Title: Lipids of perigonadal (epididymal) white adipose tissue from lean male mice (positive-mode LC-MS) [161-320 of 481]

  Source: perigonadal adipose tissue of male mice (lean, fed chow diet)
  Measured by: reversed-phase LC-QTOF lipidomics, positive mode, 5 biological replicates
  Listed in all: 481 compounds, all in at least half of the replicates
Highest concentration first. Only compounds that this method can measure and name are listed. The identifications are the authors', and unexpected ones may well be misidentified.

161. TG 43:1
162. TG 14:0_14:0_16:0
163. TG 60:7
164. TG 60:4
165. TG 44:3
166. DG 44:10
167. TG 10:0_17:1_18:1
168. TG 10:0_15:0_18:2
169. TG 14:0_15:0_18:2
170. TG 14:0_16:0_18:0
171. TG 47:4
172. TG 51:3
173. TG 53:1
174. TG 15:0_16:0_16:1
175. TG 10:0_17:1_18:2
176. TG 60:6
177. TG 10:0_18:2_18:3
178. TG O-16:0_18:1_18:2
179. TG 61:4
180. TG 45:4
181. TG 16:0_17:1_22:6
182. TG 52:6
183. TG 18:1_18:2_26:0
184. TG 51:1
185. TG 18:2_18:2_26:0
186. TG 50:6
187. OxTG 18:2_18:2_18:2;Ke or Epoxy
188. TG 18:1_20:2_22:6
189. TG 63:3
190. TG 43:3
191. TG 15:0_17:1_17:1
192. TG 54:1
193. TG 12:0_14:0_16:0
194. TG 18:2_20:4_22:6
195. TG 52:8
196. TG 52:5
197. TG 60:5
198. TG O-16:0_16:0_18:2
199. DG 16:0_16:1
200. TG 61:8
201. TG 59:8
202. TG 40:4
203. TG 43:4
204. TG 48:2
205. TG 58:6
206. TG 53:0
207. TG O-16:0_16:0_22:6
208. TG 18:1_18:2_25:0
209. TG 49:1
210. TG 16:0_16:0_8:0
211. TG 56:5
212. SM 18:1;O2/16:0
213. TG 18:1_20:1_22:6
214. TG 45:1
215. TG 41:1
216. TG 47:2
217. TG 63:7
218. TG 57:7
219. DG 44:11
220. OxTG 18:2_18:3_18:1;OOH
221. TG 62:3
222. TG 61:9
223. TG 47:3
224. TG 60:1
225. TG 18:2_18:2_25:0
226. TG 17:1_18:1_22:6
227. TG 63:6
228. TG 63:10
229. TG 62:2
230. TG O-18:1_18:1_18:2
231. TG 56:1
232. TG 62:5
233. TG 10:0_16:0_17:1
234. OxTG 18:1_18:2_18:3;Ke or Epoxy
235. TG 63:2
236. DG 16:0_16:0
237. TG O-16:1_18:1_18:2
238. TG 44:2
239. TG 59:1
240. TG 48:6
241. OxTG 16:1_18:2_18:2;OOH
242. TG 61:1
243. TG 41:0
244. TG 49:3
245. TG 63:9
246. TG 42:2
247. TG 15:0_16:0_16:0
248. TG 18:1_20:4_22:6
249. TG 48:1
250. TG 16:0_16:0_17:0
251. TG 12:0_18:3_20:4
252. TG 63:4
253. TG 62:7
254. TG 54:6
255. TG 63:8
256. SM 18:1;O2/24:1
257. TG 47:1
258. TG 47:5
259. DG 20:1_18:2
260. TG 65:3
261. DG 14:0_18:2
262. TG 62:6
263. TG 42:1
264. TG 44:1
265. TG 46:3
266. TG 57:9
267. TG 64:3
268. TG 46:2
269. DG 18:2_18:3
270. TG 51:0
271. TG 65:4
272. DG 16:0_22:6
273. TG 51:7
274. SM 18:1;O2/22:0
275. TG O-16:0_16:1_18:2
276. TG 57:0
277. TG 64:4
278. TG 44:4
279. TG 62:8
280. TG 66:3
281. TG 52:1
282. TG 64:2
283. TG 43:0
284. TG 66:4
285. TG 65:2
286. TG 14:0_15:0_16:1
287. DG 18:1_20:1
288. CoQ9
289. TG 40:0
290. LPC 16:0
291. DG 16:0_20:4
292. Cholesterol
293. SM 18:1;O2/18:0
294. TG 46:4
295. TG 64:5
296. TG 46:1
297. DG 18:0_20:4
298. TG 49:2
299. TG 49:0
300. DG 17:1_18:1
301. LPC 18:0
302. TG 10:0_8:0_8:0
303. TG 47:0
304. TG 62:9
305. TG 59:0
306. SM 18:1;O2/23:0
307. TG 64:7
308. DG 16:1_18:3
309. SM 18:1;O2/24:0
310. DG 38:5
311. TG 68:5
312. SM 18:1;O2/20:0
313. TG 64:6
314. TG 64:10
315. TG 42:0
316. TG 60:0
317. TG 66:5
318. TG 50:8
319. DG 17:1_18:2
320. TG 67:3